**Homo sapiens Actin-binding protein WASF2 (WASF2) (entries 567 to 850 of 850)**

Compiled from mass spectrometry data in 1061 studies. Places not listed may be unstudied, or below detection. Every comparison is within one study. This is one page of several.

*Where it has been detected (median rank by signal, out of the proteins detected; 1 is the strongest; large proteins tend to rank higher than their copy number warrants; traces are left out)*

prefrontal cortex: #3700 of 8500 (1 study)
A431/CCKBR cells: #2400 of 3500 (1 study)
cancer cell lines: #3300 of 6900 (2 studies, 2800 to 3800)
iPSC-derived neural cells: #3600 of 8300 (1 study)
N/TERT keratinocytes: #2700 of 4700 (1 study)
hepatocyte spheroids: #2400 of 3700 (1 study)
BT40 cells: #2800 of 4600 (1 study)
iPSC-derived midbrain dopaminergic neurons: #3400 of 6800 (2 studies, 3200 to 3500)
glioma stem cells: #3800 of 8500 (2 studies, 3100 to 4500)
DKFZ-BT66 cells: #3100 of 5700 (1 study)
SiHa cells (Homo sapiens with Human papillomavirus type 16): #2600 of 3900 (1 study)
diffuse intrinsic pontine glioma cells: #2500 of 3800 (1 study)
HSMM-C3 cells: #2700 of 4100 (1 study)
bronchoalveolar lavage fluid: #2800 of 4600 (1 study)
H9 embryonic stem cells: #2800 of 4600 (1 study)
hepatic stellate cells: #3400 of 6400 (1 study)
cholangiocytes: #3600 of 7500 (1 study)
primary hepatocytes: #3100 of 5400 (2 studies, 2800 to 3400)
ML-2 cells: #3200 of 5800 (1 study)
germinal vesicle oocytes: #3300 of 6000 (1 study)
MM6 cells: #3300 of 5900 (1 study)
SK-N-BE(2) cells: #3500 of 6800 (2 studies, 3300 to 3700)
patient-derived tumoroids: #3500 of 6600 (1 study)
white matter: #3100 of 5200 (2 studies, 1900 to 4400)
SNU-423 cells: #3500 of 6600 (1 study)
A375R cells: #3300 of 5600 (1 study)
brain: #3300 of 5700 (2 studies, 2400 to 4200)
colorectal cancer organoids: #3500 of 6300 (2 studies, 2700 to 4200)
SK-MEL-239 cells: #3000 of 4700 (1 study)
VCaP cells: #3500 of 6300 (2 studies, 3000 to 4100)
iPSC-derived endothelial cells: #3700 of 6700 (1 study)
KBM-7 cells: #3900 of 7500 (1 study)
colon cancer cells: #3500 of 6100 (1 study)
left ventricle: #3400 of 5600 (4 studies, 2500 to 4100)
myocardium: #3500 of 6000 (1 study)
bladder cancer cell lines: #3100 of 4900 (1 study)
stem cell-derived islets: #3100 of 4700 (1 study)
pelvis: #3400 of 5400 (1 study)
neural progenitor cells: #3900 of 7300 (3 studies, 3000 to 4900)
MEL202 R625G-DEG cells: #4100 of 7900 (1 study)
cerebral organoids: #4000 of 7500 (3 studies, 1200 to 4100)
LS1034 cells: #4100 of 7900 (1 study)
U251 cells: #3400 of 5400 (3 studies, 2300 to 3400)
143B cells: #3100 of 4500 (1 study)
iPSC-derived cardiac cells: #3900 of 6800 (1 study)
CD4+ CAR-T cells: #3400 of 5100 (1 study)
iPSC-derived neuronal cells: #4100 of 7600 (1 study)
HEK293T cells (Homo sapiens with Severe acute respiratory syndrome coronavirus 2): #3400 of 5200 (1 study)
Hep3B2.1-7 cells: #3800 of 6600 (1 study)
Huh7 cells (Homo sapiens with MERS coronavirus): #4000 of 6900 (1 study)
KYSE-270 cells: #4400 of 8300 (1 study)
cervical squamous cell carcinoma cells: #3800 of 6300 (1 study)
blastocyst: #3700 of 5800 (1 study)
iPSC-derived neurons: #4400 of 8100 (3 studies, 2400 to 5400)
double-positive cells: #3800 of 5800 (1 study)
induced neurons: #4300 of 7600 (3 studies, 2800 to 5000)
astrocytes (Homo sapiens with Severe acute respiratory syndrome coronavirus 2): #3800 of 5600 (1 study)
PNT1A cells: #3700 of 5300 (1 study)
NCI-H929 cells: #4700 of 8500 (1 study)
LP-1 cells: #4600 of 8100 (1 study)
astrocytes (Homo sapiens with Human immunodeficiency virus 1 with Severe acute respiratory syndrome coronavirus 2): #3900 of 5600 (1 study)
cultured adipocytes: #4100 of 6000 (1 study)
HCCLM3 cells: #4000 of 5800 (1 study)
COR-L24 cells: #4900 of 8500 (1 study)
Huh7 cells (Homo sapiens with SARS coronavirus): #4400 of 6500 (1 study)
OV81.2 cells: #4900 of 7200 (1 study)
D283 Med cells: #5700 of 9600 (1 study)
iPSC-derived dopaminergic neurons: #5900 of 8800 (1 study)

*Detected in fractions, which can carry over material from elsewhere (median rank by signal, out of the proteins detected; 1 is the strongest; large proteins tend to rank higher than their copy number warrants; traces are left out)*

Huh7 cells, cytoplasm: #370 of 5700 (1 study)
iPSC-derived astrocytes, extracellular vesicles: #350 of 3600 (1 study)
iPSC-derived astrocytes, extracellular vesicles (Homo sapiens with JC polyomavirus): #470 of 3600 (1 study)
HL-60 cells, nucleus: #390 of 1900 (1 study)
blood plasma, extracellular vesicles: #410 of 2000 (2 studies, 310 to 500)
PLB-985 cells, extracellular vesicles (Homo sapiens with Aspergillus fumigatus): #400 of 1500 (1 study)
primary NK cells, extracellular vesicles: #440 of 1700 (1 study)
Jurkat cells, extracellular vesicles: #710 of 4100 (2 studies, 440 to 970)
PLB-985 cells, extracellular vesicles: #430 of 1500 (1 study)
BEAS-2B cells, nucleus: #720 of 3600 (1 study)
amniotic fluid, extracellular vesicles: #710 of 3400 (1 study)
MCF7 cells, extracellular vesicles: #640 of 2600 (1 study)
LAPC-4 cells, extracellular vesicles: #960 of 5600 (1 study)
seminal plasma, extracellular vesicles: #610 of 2200 (1 study)
virions (Zaire ebolavirus with Homo sapiens): #740 of 3300 (1 study)
HBEC34-KT cells, culture medium: #940 of 5000 (1 study)
C91/PL cells, virions (Homo sapiens with Human T-lymphotropic virus 1): #610 of 2100 (1 study)
glioblastoma cells, mitochondria-associated membranes: #1200 of 7500 (1 study)
plasma cells, cell surface: #830 of 3500 (1 study)
iPSC-derived astrocytes, culture medium: #830 of 3100 (1 study)
K562 cells, NP-40-soluble fraction: #1100 of 5400 (1 study)
fibroblasts, organelles (Homo sapiens with Murine respirovirus): #1300 of 6700 (1 study)
HEK293F cells, cytoplasm: #1200 of 5700 (1 study)
HEK293T cells, extracellular vesicles: #1100 of 4200 (1 study)
fibroblasts, organelles: #1400 of 6700 (1 study)
MDA-MB-231 cells, nucleus: #1200 of 4600 (1 study)
nasal epithelial cells, mucus: #1100 of 4000 (1 study)
bronchial epithelial cells, mucus: #1100 of 4000 (1 study)
MDA-MB-231 cells, cytosol: #1200 of 4200 (1 study)
lung cancer cell lines, culture medium: #1200 of 4100 (1 study)
engineered vascular tissue, soluble extract: #1800 of 8100 (1 study)
BLaER1 cells, chromatin: #1400 of 4800 (1 study)
fibroblasts, cytosol: #1600 of 6100 (1 study)
IMR-90 cells, soluble fraction: #1800 of 7100 (1 study)
cerebral cortex, microvessels: #1800 of 6100 (1 study)

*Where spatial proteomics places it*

cytoplasm: MRC-5 cells, fibroblasts

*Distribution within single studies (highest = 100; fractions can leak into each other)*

haematopoietic and lymphoid cancer cell lines 100, kidney cancer cell lines 63, breast cancer cell lines 56, large intestine cancer cell lines 56, down to biliary tract cancer cell lines 30
HBMEC/ciB cells plasma membrane 100, HBMEC/ciB cells crude membranes 77, hCMEC/D3 cells plasma membrane 72, hCMEC/D3 cells crude membranes 48
HCC1143 cells 100, BT-20 cells 80, HCC38 cells 78, SUM149PT cells 73, down to CAL-51 cells 57
Kupffer cells 100, liver sinusoidal endothelial cells 41, hepatic stellate cells 15, hepatocytes 1
foreskin fibroblasts 100, induced pluripotent stem cells 58, embryoid bodies 50
HT-29 cells 100, induced pluripotent stem cells 56, RKO cells 47
SUP-B15 cells cell surface 100, SEM cells cell surface 77, TOM-1 cells cell surface 64, REH cells cell surface 48, down to RS4;11 cells cell surface 9
RS4;11 cells 100, MOLM-13 cells 53, ME-1 cells 53, SD-1 cells 50, down to HL-60 cells 8
RPMI-7951 cells 100, SK-MEL-1 cells 90, SH-4 cells 74, G-361 cells 71, down to A375 cells 47
COG-LL-394h cells 100, TALL-104 cells 96, COG-LL-355h cells 93, MHH-CALL-4 cells 78, down to KARPAS-45 cells 32
TT cells 100, SU.86.86 cells 85, KYSE-270 cells 46, COR-L24 cells 37
HUVEC 100, iPSC-derived endothelial cells 43, induced pluripotent stem cells 22
CAL-33 cells 100, SK-N-AS cells 81, Jurkat cells 79, HEK293T cells 35
stromal vascular fraction 100, white adipose tissue 59, adipocytes 22
RPE1 cells 100, U2OS cells 89, HCT116 cells 64, HEK293T cells 46
SNU-387 cells 100, HuH-1 cells 77, HLE cells 42, HLF cells 35, down to SNU-182 cells 20
SW1990 cells 100, PANC-1 cells 96, Panc 10.05 cells 91, HPAC cells 88, down to MIA PaCa-2 cells 51
SNU-387 cells 100, HuH-1 cells 78, HLE cells 42, HLF cells 35, down to SNU-182 cells 20
GIN8 cells membranes 100, astrocytes membranes 50, GIN31 cells membranes 31, GIN28 cells membranes 14
SK-OV-3 cells 100, KURAMOCHI cells 90, CaOV3 cells 86, JHOC-5 cells 62, down to NIH:OVCAR-3 cells 30
fractions of MDA-MB-231 cells: small extracellular vesicles 100, large extracellular vesicles 62, blebbisomes 37, motile vesicles 30

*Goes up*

brain tissue from human donors; c9+FTLD-TDP vs healthy control: 1.6x (n=10)
engineered cardiac microtissues from human embryonic stem cell-derived cardiomyocytes and fibroblasts; hESC-macrophage engraftment vs no macrophages, day 3: 6.7x (n=7)
engineered cardiac microtissues from human embryonic stem cell-derived cardiomyocytes and fibroblasts; hESC-macrophage engraftment vs no macrophages, day 14: 2.5x (n=9)
chronically stimulated human primary CD8+ T cells expanded in culture; TWS119 (7 µmol/L) vs DMSO: 1.7x (n=3)
human neocortex-derived neuroepithelial stem cell cultures; 60 days of differentiation vs undifferentiated stem cells: 2.2x (n=3)
human neocortex-derived neuroepithelial stem cell cultures; 90 days of differentiation vs undifferentiated stem cells: 2.8x (n=3)
human neocortex-derived neuroepithelial stem cell cultures; 120 days of differentiation vs undifferentiated stem cells: 2.8x (n=2)
frontal cortex tissue homogenates from human donors; cerebral amyloid angiopathy vs non-demented controls (Braak 0-3): 1.5x (n=5)
extracellular vesicles from human HEK-293T cells; TSPAN2 overexpression vs CD63 overexpression: 1.6x (n=3)
human Huh7.5 hepatoma cells transduced with lentivirus; Zika virus infection vs mock, in empty-vector control cells: 1.7x (n=4)
human Huh7.5 hepatoma cells transduced with lentivirus; dengue virus 2 infection vs mock, in empty-vector control cells: 1.7x (n=5)
human iPSC-derived endothelial cells vs human induced pluripotent stem cells; iPSC-derived endothelial cells (day 21) vs undifferentiated iPSCs: 2x (n=3)
human induced pluripotent stem cells differentiated into keratinocytes in culture; day 17 of differentiation vs day 0: 1.7x (n=5)
human iPSC-derived (KOLF2.1J) neurons differentiated for 21 days; HSV-1 (MOI 0.1, 5 days) vs mock infection: 1.7x (n=3)
lysosomes isolated by Lyso-IP from human K562 CRISPRi cells (total lysosomal extract); MYLIP knockdown vs non-targeting control: 1.5x (n=3)
lysosomes isolated by Lyso-IP from human K562 CRISPRi cells (total lysosomal extract); ATP6V1E1 knockdown vs non-targeting control: 1.3x (n=3)
formalin-fixed paraffin-embedded liver tissue from patients with hepatocellular carcinoma; lymphocyte-rich hepatocellular carcinoma vs adjacent normal tissue: 2.1x (n=13)
human LNCaP cells grown in charcoal-stripped serum medium; 10 nM R1881 vs ethanol vehicle: 1.7x (n=3)
monocyte-derived myeloid cells from healthy human blood donors vs monocytes from healthy human blood donors; M1 macrophages vs monocytes: 1.8x (n=3)
human MCF10A cells; TGF-β1 (10 days) vs untreated: 1.3x (n=2)
human MDA-MB-231 triple-negative breast cancer cells; cisplatin-resistant vs cisplatin-sensitive: 1.6x (n=3)
human MDA-MB-231 breast cancer cells vs human MCF-10A breast epithelial cells; MDA-MB-231 triple-negative breast cancer cells vs non-tumorigenic MCF-10A cells: 1.5x (n=9)
human OPM2 multiple myeloma cells; 3 nM carfilzomib (16 h) vs DMSO: 1.5x (n=3)
pancreatic cells differentiated in vitro from human embryonic stem cell line HUES8; day 59 duct-like organoids vs day 13 pancreatic progenitors: 1.8x (n=3)
human ReNcell neural stem cells differentiated into neurons; day 8 vs day 0 of neuronal induction, 2D culture: 1.8x (n=2)
human ReNcell neural stem cells differentiated into neurons; day 18 vs day 0 of neuronal induction, 2D culture: 2.2x (n=2)
PMA-differentiated human THP-1 macrophages vs human THP-1 cells; PMA-differentiated M0 macrophages vs undifferentiated THP-1 monocytes: 1.8x (n=3)
human naive pluripotent stem cells differentiated in 2D culture toward trophectoderm; 2% DMSO vs N2B27 medium without DMSO: 1.6x

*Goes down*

human 22Rv1 prostate cancer cells vs human RWPE-1 benign prostate epithelial cells; 22Rv1 prostate cancer cells vs benign RWPE-1 cells, both in MEM: 1.6x (n=3)
human A549 lung carcinoma cells (lysate); actinomycin D + nutlin-3a vs untreated: 1.8x (n=3)
primary B cells isolated from human peripheral blood and cultured; EBV infection (2 days) vs uninfected: 1.5x (n=3)
primary B cells isolated from human peripheral blood and cultured; EBV infection (4 days) vs uninfected: 1.8x (n=3)
primary B cells isolated from human peripheral blood and cultured; EBV infection (7 days) vs uninfected: 1.8x (n=3)
primary B cells isolated from human peripheral blood and cultured; EBV infection (14 days) vs uninfected: 1.9x (n=3)
primary B cells isolated from human peripheral blood and cultured; EBV infection (28 days) vs uninfected: 1.9x (n=3)
human bone marrow-derived mesenchymal stromal cells expanded in culture; adipogenic differentiation (14 days) vs undifferentiated: 5.1x (n=5)
extracellular vesicles isolated from the interstitium of human colon tissue; colon tumour vs non-tumour mucosa: 1.7x (n=10)
10-week cortical organoids differentiated from human induced pluripotent stem cells vs human induced pluripotent stem cells (UCLiOO017-A-1 line); cortical organoids (IDMA medium) vs undifferentiated iPSCs: 2.1x (n=3)
adipocytes differentiated in culture from stromal vascular fraction cells of human subcutaneous adipose tissue; rosiglitazone vs solvent control: 1.7x (n=7)
human HaCaT keratinocytes; high-irradiance blue light vs dark control: quantified only in control (n=3)
AIFM1 complex size-exclusion fractions (100-200 kDa) of lysates from human HEK293T cells; AIFM1 knockout vs wild type: quantified only in Wild type (n=4)
human HEK293T cells; cysteine-free medium vs complete medium (24 h): 1.6x (n=4)
human HT-1080 fibrosarcoma cells; miR-940 overexpression vs control pre-miR transfection: 1.5x (n=4)
human hiPSC-derived Ngn2-induced neurons vs human hiPSCs; Ngn2-induced neurons (18 days) vs hiPSCs: 4.1x (n=2)
H9 human embryonic stem cells differentiating into induced neurons by NGN2 induction; day 2 vs day 0 of neuronal differentiation: 1.4x (n=2)
human iPSC-derived NGN2-induced glial-free excitatory neurons (igNeurons) differentiated from iPSCs; day 40 neurons vs undifferentiated iPSCs: quantified only in iPSC day 0 (n=3)
human iPSC-derived cells carrying doxycycline-inducible NGN2, cultured feeder-free; day 7 of neuronal induction vs undifferentiated iPSCs: 2.7x (n=3)
human iPSC-derived cells carrying doxycycline-inducible NGN2, cultured feeder-free; day 14 of neuronal induction vs undifferentiated iPSCs: 3.6x (n=3)
human induced pluripotent stem cells 201B7 vs human dermal fibroblasts HDF1388 in culture; iPSC 201B7 vs parental dermal fibroblasts: 2.3x (n=3)
infrarenal abdominal aorta tissue from human adults; aneurysm tissue without thrombus vs control aorta: 2x (n=5)
small extracellular vesicles from the supernatant of human iPSC-derived astrocytes; JC polyomavirus infection (day 14) vs mock infection: 1.6x (n=4)
small extracellular vesicles from the supernatant of human iPSC-derived astrocytes; JC polyomavirus infection (day 21) vs mock infection: 1.7x (n=4)
small extracellular vesicles from the supernatant of human iPSC-derived astrocytes; JC polyomavirus infection (day 28) vs mock infection: 1.9x (n=4)
small extracellular vesicles from the supernatant of human iPSC-derived astrocytes; TNFα and IL-1β stimulation (14 days) vs unstimulated: 1.8x (n=5)
human iPSC-derived cardiomyocytes; day 60 vs day 5 of maturation, cTnC D65A mutant: 2.1x (n=3)
human KOLF2.1J iPSCs differentiated into neurons in culture; day 14 of neuronal differentiation vs undifferentiated iPSCs: 1.8x (n=5)
human KOLF2.1J iPSCs differentiated into neurons in culture; day 21 of neuronal differentiation vs undifferentiated iPSCs: 1.8x (n=5)
human KOLF2.1J iPSCs differentiated into neurons in culture; day 28 of neuronal differentiation vs undifferentiated iPSCs: 2.1x (n=5)
human Ff-I01 iPSCs differentiated into hepatocyte-like cells in 2D culture; day 4 of differentiation vs day 0 iPSCs: 1.4x (n=2)
human Ff-I01 iPSCs differentiated into hepatocyte-like cells in 2D culture; day 7 of differentiation vs day 0 iPSCs: 1.6x (n=3)
human K029A melanoma cells; chronic BRAF-inhibitor resistant vs parental, both DMSO-treated: 1.4x (n=3)
human K562 chronic myeloid leukemia cells and their imatinib-resistant derivative ImR; imatinib-resistant ImR vs parental K562, both drug-free: 1.3x (n=4)
human LN-229 glioblastoma cells stably expressing shRNA; HOTAIRM1 shRNA knockdown vs non-target shRNA: 1.8x (n=4)
human LNCaP prostate cancer cells vs human RWPE-1 benign prostate epithelial cells; LNCaP prostate cancer cells vs benign RWPE-1 cells, both in MEM: 2.8x (n=3)
surgically resected lung tissue from lung adenocarcinoma patients; lung adenocarcinoma vs matched adjacent normal lung: 3x (n=22)
airway cells laser-microdissected from human lung tissue sections; fibrotic uninvolved airways vs non-fibrotic control airways: 2.2x (n=6)
airway cells laser-microdissected from human lung tissue sections; fibrotic honeycomb airways vs non-fibrotic control airways: 2.4x (n=6)
human MDA-MB-231 breast cancer cells; actinomycin D (18 h) vs untreated: 1.5x (n=5)
full-thickness skin biopsies from leg wounds of healthy older adults; 2 days after wounding vs 1 day after wounding: 1.8x (n=14)
full-thickness skin biopsies from leg wounds of healthy older adults; 7 days after wounding vs 1 day after wounding: 1.5x (n=14)
human SK-N-SH neuroblastoma cells; West Nile virus infection vs mock: 3.5x (n=3)
sonicate fluid from arthroplasty components removed at revision surgery from people; periprosthetic joint infection vs non-infectious arthroplasty failure: 2.2x (n=24)
in vitro stimulated primary human T cells; chronic vs acute stimulation at day 8: 2.3x (n=3)
human THP-1 cells; Semliki Forest virus infection vs mock: 1.7x (n=4)
tissue-engineered human veins; reconditioning with whole blood vs decellularized: 1.4x (n=15)

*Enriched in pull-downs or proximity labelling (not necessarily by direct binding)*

PhastID proximity-labeling streptavidin pull-downs from human A549 cells; wild-type KRAS PhastID pull-down vs no-bait control: 85x (n=3)
PhastID proximity-labeling streptavidin pull-downs from human A549 cells; KRAS G12C PhastID pull-down vs no-bait control: 91x (n=3)
PhastID proximity-labeling streptavidin pull-downs from human A549 cells; KRAS G12D PhastID pull-down vs no-bait control: 87x (n=3)
PhastID proximity-labeling streptavidin pull-downs from human A549 cells; KRAS G12V PhastID pull-down vs no-bait control: 32x (n=3)
RNA pull-downs from nuclear extract of human cultured cells; modified AMANZI A RNA pull-down vs sense control RNA pull-down: 2.7x (n=3)
RNA pull-downs from nuclear extract of human cultured cells; unmodified AMANZI A RNA pull-down vs sense control RNA pull-down: 2.5x (n=3)
RNA pull-downs from nuclear extract of human cultured cells; AMANZI G RNA pull-down vs sense control RNA pull-down: 3.4x (n=3)
streptavidin pull-downs of BN2-labeled proteins from human cells with doxycycline-inducible APEX2-ILK; APEX2-ILK induced vs not induced: 2.1x (n=3)
immunoprecipitates from DSP-crosslinked human HCT116 cells; anti-Protrudin immunoprecipitation vs no-antibody control: 4.1x (n=3)
anti-FLAG pull-downs from human HCT116 cells; FLAG-ABI1 pull-down vs empty vector: 10x (n=7)
streptavidin pull-downs of miniTurbo proximity labelling in human Flp-In T-REx 293 cells; LYN-miniTurbo pull-down vs GFP-miniTurbo, both DMSO: 3.3x (n=3)
antibody-guided proximity-labeling pull-downs from human HEK293T cells; anti-TOMM20 antibody vs control IgG: 6.4x (n=3)
anti-GFP pull-downs from human HEK293T cells transiently expressing GFP-fusion proteins; GFP-TRIB3 N-terminal deletion pull-down vs GFP alone: 17x (n=3)
streptavidin pull-downs of biotinylated proteins from human HEK293T cells; APEX2-HspB2 with equimolar HspB3 vs APEX2-NLS control: 2.4x (n=2)
BioID streptavidin pull-downs from human melanoma cells; MCAM-BirA*-HA pull-down vs Lyn11-BirA*-HA pull-down: 2.4x (n=3)
immunoprecipitates from oocyte-like cells differentiated from human H9 embryonic stem cells with BMP4 and BOLL overexpression; anti-BOLL pull-down vs IgG control pull-down: 3.1x (n=2)
nucleic acid affinity pull-downs from lysates of human THP-1 cells; 5' cap ssRNA vs 5' hydroxyl ssRNA: 2x (n=3)

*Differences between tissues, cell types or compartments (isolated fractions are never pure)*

Homo sapiens A549 cells; late vs early endosomes, infected without amphotericin B: 2x lower (n=3)
Homo sapiens; primary adipocytes vs stromal vascular fraction: 4.6x lower (n=7)
Homo sapiens cardiac progenitor cells extracellular vesicles; P1 subpopulation vs unfractionated bulk sEVs: 1.7x higher (n=4)
Homo sapiens CD4+ T cells; nucleus vs cytosol, resting cells: 2.3x lower (n=3)
Homo sapiens CD4+ T cells; membrane/organelle fraction vs cytosol, resting cells: 1.7x lower (n=3)
Homo sapiens; CD8+ T cells vs B cells: 2x lower (n=4)
laser-capture microdissected formalin-fixed lung tissue from humans; epithelium overlying fibroblastic foci vs IPF alveoli: 2.2x lower (n=11)
laser-capture microdissected formalin-fixed lung tissue from humans; fibroblastic foci vs IPF alveoli: 2.2x lower (n=12)
Homo sapiens; fibroblasts vs iPSCs: 1.7x higher (n=3)
Homo sapiens; foreskin fibroblasts vs H9 embryonic stem cells: 1.4x higher (n=3)
Homo sapiens; foreskin fibroblasts vs HS980 embryonic stem cells: 1.4x higher (n=3)
Homo sapiens foreskin fibroblasts; nuclear vs cytoplasmic fraction, mock-infected: 2.1x lower (n=3)
Homo sapiens HEK293F cells; nuclear fraction vs cytoplasmic fraction: 1.7x lower (n=4)
Homo sapiens; hepatic stellate cells vs hepatocytes: 16x higher (n=3)
Homo sapiens; HT-29 cells vs iPSCs: 1.8x higher (n=3)
Homo sapiens; HUVECs vs iPSCs: 4.1x higher (n=3)
extracellular vesicles from conditioned medium of human Jurkat cells; 30,000 g pellet vs 10,000 g pellet: 2.6x higher (n=3)
extracellular vesicles from conditioned medium of human Jurkat cells; 100,000 g pellet vs 10,000 g pellet: 6.2x higher (n=3)
Homo sapiens; KURAMOCHI vs OVSAHO cells: 1.6x higher (n=6)
Homo sapiens; KURAMOCHI vs NIHOVCAR3 cells: 2.9x higher (n=6)
Homo sapiens; liver sinusoidal endothelial cells vs hepatocytes: 59x higher (n=3)
extracellular vesicles from human MDA-MB-231 breast cancer cells; MoVes vs small EVs: 3.2x lower (n=3)
Homo sapiens; hSYN1::dTomato+ neurons vs SOX2::EGFP+ progenitors at day 60: 1.4x lower (n=3)
Homo sapiens; hSYN1::dTomato+ neurons vs SOX2::EGFP+ progenitors at day 90: 1.9x lower (n=3)
Homo sapiens; hSYN1::dTomato+ neurons vs SOX2::EGFP+ progenitors at day 120: 2x lower (n=3)
Homo sapiens; PC3 vs 22RV1 cells, both vehicle controls in full medium: 1.5x lower (n=2)
human SW620 colorectal cancer cells; small extracellular vesicles vs cell lysate: 26x higher (n=3)
human SW620 colorectal cancer cells; large extracellular vesicles vs cell lysate: 22x higher (n=3)
human SW620 colorectal cancer cells; small membrane-bound remnants vs cell lysate: 6x higher (n=3)

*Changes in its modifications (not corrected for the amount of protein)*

S215 phosphorylation (Q9Y6W5): human BT-474 cells; 10% serum (10 min) vs untreated: 2.5x lower (n=4)
S215 phosphorylation (Q9Y6W5): human HaCaT cells; 10% serum (10 min) vs untreated: 3x lower (n=4)
S284 phosphorylation (Q9Y6W5): human NCI-H358 lung cancer cells; MRTX1257 (24 h) vs DMSO: 1.6x lower (n=4)
S284 phosphorylation (Q9Y6W5): human retinal pigment epithelial cells; okadaic acid vs untreated: 2x higher (n=3)
S284 phosphorylation (Q9Y6W5): human skin-derived mast cells cultured from skin; SCF (8 min) vs untreated: quantified only in SCF 8 min (n=3)
S284 phosphorylation (Q9Y6W5): human skin-derived mast cells cultured from skin; SCF (30 min) vs untreated: quantified only in SCF 30 min (n=3)
S284 phosphorylation (Q9Y6W5): human skin-derived mast cells cultured from foreskin tissue; SCF (8 min) vs untreated: quantified only in SCF 8 min (n=3)
S284 phosphorylation (Q9Y6W5): human skin-derived mast cells cultured from foreskin tissue; SCF (30 min) vs untreated: quantified only in SCF 30 min (n=3)
S293 phosphorylation (Q9Y6W5): human A549-ACE2 cells; SARS-CoV-2 infection (24 h) vs mock: 4x higher (n=3)
S293 phosphorylation (Q9Y6W5): human DLD-1 cells; 10% serum (10 min) vs untreated: 1.8x higher (n=4)
S293 phosphorylation (Q9Y6W5): human HCT116 cells; Salmonella infection (30 min) vs uninfected: 3.9x higher (n=3)
S293 phosphorylation (Q9Y6W5): human HCT116 cells; Salmonella infection for 2 h vs 30 min: 2.6x lower (n=3)
S293 phosphorylation (Q9Y6W5): human HepG2 cells; 10% serum (10 min) vs untreated: 2.2x higher (n=4)
S293 phosphorylation (Q9Y6W5): human foreskin fibroblast HFF-1 cells; monkeypox virus infection (12 h) vs mock: 1.8x higher (n=5)
S293 phosphorylation (Q9Y6W5): human MCF7 breast cancer cells; tamoxifen-resistant (TAMR) vs parental, both serum-starved and unstimulated: 3.6x higher (n=3)
S293 phosphorylation (Q9Y6W5): human skin-derived mast cells cultured from skin; SCF (8 min) vs untreated: 3.8x higher (n=3)
S293 phosphorylation (Q9Y6W5): human skin-derived mast cells cultured from skin; SCF (30 min) vs untreated: 4.5x higher (n=3)
S293 phosphorylation (Q9Y6W5): human skin-derived mast cells cultured from foreskin tissue; SCF (8 min) vs untreated: 3.8x higher (n=3)
S293 phosphorylation (Q9Y6W5): human skin-derived mast cells cultured from foreskin tissue; SCF (30 min) vs untreated: 4.5x higher (n=3)
S296 phosphorylation (Q9Y6W5): human cardiac myocytes (HCM) in culture; 10% serum (10 min) vs untreated: 71x higher (n=4)
S296 phosphorylation (Q9Y6W5): human ML-1 cells; 10% serum (10 min) vs untreated: 3.4x higher (n=4)
S296 phosphorylation (Q9Y6W5): human OVCAR5 ovarian cancer cells; cisplatin for 24 h vs untreated, V5-CT45 cells: 1.8x higher (n=4)
S296 phosphorylation (Q9Y6W5): human U251 glioblastoma cells; 10 µM ALGERNON (72 h) vs untreated: 1.8x higher (n=4)
S298 phosphorylation (Q9Y6W5): human HCT116 cells; Salmonella infection (30 min) vs uninfected: 5.3x higher (n=3)
S298 phosphorylation (Q9Y6W5): human HCT116 cells; Salmonella infection for 2 h vs 30 min: 3.5x lower (n=3)
S308 phosphorylation (Q9Y6W5): human DLD-1 cells; 10% serum (10 min) vs untreated: 1.7x higher (n=4)
S308 phosphorylation (Q9Y6W5): human HaCaT cells; 10% serum (10 min) vs untreated: 1.6x higher (n=4)
S308 phosphorylation (Q9Y6W5): human HCT116 cells; Salmonella infection (30 min) vs uninfected: 2.4x lower (n=3)
S308 phosphorylation (Q9Y6W5): human HCT116 cells; Salmonella infection for 2 h vs 30 min: 1.5x higher (n=3)
S308 phosphorylation (Q9Y6W5): human foreskin fibroblast HFF-1 cells; monkeypox virus infection (12 h) vs mock: 1.9x higher (n=5)
S308 phosphorylation (Q9Y6W5): human OVCAR5 ovarian cancer cells; cisplatin for 24 h vs untreated, V5-CT45 cells: 1.8x higher (n=4)
S308 phosphorylation (Q9Y6W5): orthotopic xenograft tumours of human HPAF-II pancreatic cancer cells in NSG mice; ETC-159 (56 h) vs vehicle: 2.4x lower (n=5)
S429 phosphorylation (Q9Y6W5): human retinal pigment epithelial cells; okadaic acid vs untreated: 2x higher (n=3)
S474 phosphorylation (Q9Y6W5): human HCT116 cells; Salmonella infection (30 min) vs uninfected: 1.5x higher (n=3)
S474 phosphorylation (Q9Y6W5): human RPE-1 retinal pigment epithelial cells; DYRK1A(WT)-SFB overexpression vs parental: 1.5x higher (n=4)
S474 phosphorylation (Q9Y6W5): human RPE-1 retinal pigment epithelial cells; kinase-dead DYRK1A(K188R)-SFB vs wild-type DYRK1A-SFB overexpression: 1.6x lower (n=4)
T129 phosphorylation (Q9Y6W5): human DLD-1 cells; 10% serum (10 min) vs untreated: 11x lower (n=4)
T129 phosphorylation (Q9Y6W5): human MIA PaCa-2 pancreatic cancer cells; MRTX1257 (24 h) vs DMSO: 1.4x higher (n=4)